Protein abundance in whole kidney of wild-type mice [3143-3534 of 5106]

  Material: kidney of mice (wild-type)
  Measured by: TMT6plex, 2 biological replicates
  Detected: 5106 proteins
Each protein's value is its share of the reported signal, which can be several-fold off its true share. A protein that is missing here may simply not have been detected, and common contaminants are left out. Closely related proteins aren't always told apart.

Symbol	Amount (ppm)
Znf638	23
Vcpip1	23
Tm9sf1	23
U2af1	23
Slfn5	23
Srgap2	23
Arhgef7	23
Rnps1	23
Srsf4	23
Hs1bp3	23
Hddc2	23
Pex5	23
Ren1	23
Smap2	23
Rela	23
Lrrk2	23
Osbpl3	23
Rab8b	23
Gabarapl2	23
Vps50	23
Ppp1r2	22
Letmd1	22
Msrb2	22
Qki	22
Coq10b	22
Hsd17b7	22
Prpf4	22
Trim3	22
Exosc9	22
Rps15	22
Nfic	22
Itga5	22
Cog7	22
Txnrd3	22
Numb	22
Stub1	22
Elp2	22
Lrrc8a	22
Rbm7	22
Ugt3a1	22
Farp2	22
Palld	22
Acot11	22
Pxdn	22
Acsl3	22
Serpina1f	22
Commd6	22
Carmil1	22
Itprid2	22
Ano10	22
Commd1	22
Rhbg	22
Slc26a6	22
Galnt1	22
Pigk	22
Abhd10	22
Ppfibp1	21
Pdzd11	21
Larp7	21
Abcc3	21
Gpam	21
Col1a1	21
C4b	21
Hk1	21
Tspan15	21
Hnrnpdl	21
Fmnl2	21
Mlx	21
Nrp1	21
Rdh7	21
Map4k2	21
Fhod1	21
Fcsk	21
Ngp	21
Xpnpep3	21
Irgq	21
Ergic2	21
Nos1ap	21
Cd63	21
Trim56	21
L1cam	21
Becn1	21
Osgep	21
Clcn5	21
Ate1	21
Pnpla8	21
Maob	21
Rabl6	21
Stx6	21
Ubl4a	21
Arr3	21
Znf326	21
Rab11fip4	21
Hspa2	21
Rpa1	21
Hgsnat	21
Mtmr2	21
Cndp1	21
Vars2	21
Cdk5	21
Rnpepl1	21
Sympk	21
Rbm14	21
Aqr	21
Zgpat	21
Man2b2	21
Fam210b	21
Mtif2	20
Nid2	20
Nadsyn1	20
Slc4a2	20
Mrps25	20
Snx29	20
Cox11	20
Dhcr7	20
Ciao3	20
Cmtr1	20
Mien1	20
Dennd4c	20
Ampd2	20
Oard1	20
Rnf214	20
Abraxas2	20
Acox1	20
Nphs2	20
Tmed3	20
Dtd1	20
Mras	20
Rabep2	20
Tnfaip8	20
Obp1a	20
Mrps33	20
Ppp1r12c	20
Emc6	20
Trappc10	20
Sfrp1	20
Luzp1	20
Rilpl1	20
Cpped1	20
Card19	20
Cog8	20
Irf2bp1	20
Nelfb	20
Il16	20
Diaph2	20
Osbpl11	20
Arhgap35	20
Fam20b	20
Hdgfl3	20
Ube2g1	20
Clcn3	20
Adck5	20
Upp1	20
Dmtn	20
Syngr1	20
Rab6b	20
Dab2ip	20
Mmab	20
Ptprg	19
Arfgap3	19
Kcnj16	19
Epn2	19
Tmx3	19
Eny2	19
Smarcd1	19
Zfyve21	19
Dennd10	19
Ankrd13a	19
Aftph	19
Mark3	19
Pex10	19
Trappc11	19
Shoc2	19
Rnaseh2a	19
Ghdc	19
Zfr	19
Hmgb3	19
Cyth1	19
C1galt1	19
Slc17a5	19
Atp9a	19
Ptgis	19
Trir	19
Smg6	19
Git1	19
Larp4b	19
Adcy4	19
Vrk1	19
Akt2	19
Comtd1	19
Cd151	19
Ank2	19
Serpina6	19
Yipf4	19
Tpcn1	19
Ucp1	19
Nedd4l	19
Psme3ip1	19
Nek9	19
Cdipt	19
Ggt5	18
Bzw2	18
Cygb	18
Abhd4	18
Selenof	18
Micu1	18
Tars3	18
Ndufv3	18
Wdr18	18
Ptma	18
Psmd10	18
Serpina1b	18
Thoc6	18
Plcb1	18
Chd2	18
Nup214	18
Eva1b	18
Ubqln1	18
Prkacb	18
Wipi2	18
Uap1	18
Bet1	18
Washc2	18
Cyrib	18
Ddx3x	18
Pde12	18
Gatc	18
Vps4a	18
Gigyf2	18
Thoc3	18
Arhgef28	18
Slco2a1	18
Tax1bp3	18
Eif6	18
Mospd2	18
Bola3	18
Sirt3	18
Fam50a	18
Glmp	18
Mapk9	18
Map2k6	18
Cfh	18
Itgb5	18
Lrrc8d	18
Ttc39c	18
Cog5	18
Exosc6	17
Fam107b	17
Lztfl1	17
Zfand1	17
Ccdc124	17
Homer3	17
Bag2	17
Prmt5	17
Nmd3	17
Phactr4	17
Tmbim6	17
Elp1	17
Sltm	17
Scamp1	17
Chac2	17
Lipe	17
Ppp4r3a	17
Chkb	17
Vps51	17
Rcn3	17
Cep97	17
Hcls1	17
Abca3	17
Hip1	17
Q9CYI0	17
Pald1	17
Ncstn	17
Tp53rkb	17
Pon2	17
Isoc2b	17
Smug1	17
Ddx42	17
Tmem254	17
Ubp1	17
Sugp1	17
Mocs1	17
Wdr7	17
Armc6	17
Lrrc40	17
Dock9	17
Ifit2	17
Itih1	17
Stk39	17
Ngef	17
Ppfia2	17
Psmb9	17
Ferry3	17
Rhob	17
Dcp1a	17
Rab32	16
Stk25	16
Slc12a4	16
Chmp3	16
Slc6a20a	16
Cstf2	16
Carnmt1	16
Timm17a	16
Ptgfrn	16
Pik3c3	16
Tom1	16
Gramd1b	16
Hpca	16
Orai1	16
Itga9	16
Elp3	16
Adi1	16
Eif1a	16
Ireb2	16
Pelp1	16
Safb2	16
Slc25a36	16
Guk1	16
Serbp1	16
Etnk1	16
Plxnb1	16
Cmc2	16
Cyp27a1	16
Pin4	16
Cdc23	16
Zfyve16	16
Noc2l	16
Myo1d	16
Rimoc1	16
Gne	16
P01864	16
B3glct	16
Myo19	16
Trmt2a	16
Septin10	16
Als2	16
Col15a1	16
Serping1	15
Frmd8	15
Slain2	15
Cyp2e1	15
Nubp1	15
Rnf114	15
Rabep1	15
Plxdc2	15
Flvcr2	15
Nsun4	15
Rab24	15
Phf6	15
Grb7	15
Slc15a2	15
H2bc4	15
Mlst8	15
Sorbs1	15
Bola1	15
Maea	15
Snapin	15
Limch1	15
Prkci	15
Macroh2a1	15
Paf1	15
Bak1	15
Stx16	15
Snx13	15
Pex6	15
Mtg1	15
Klhl22	15
Ephb3	15
Slc30a5	15
Larp1	15
Ssu72	15
Uprt	15
Vps52	15
Rpusd4	15
Lrrfip1	15
Chd5	15
Scamp5	15
Dync2h1	15
Arhgap10	15
Osbpl2	15
Itsn1	15
Dpm3	15
Chchd5	15
Rab23	15
Nudt13	15
Fibp	15
Ppil1	15
Fam91a1	15
Ppcdc	15
Ralgapb	15
Ascc2	15
Usp10	14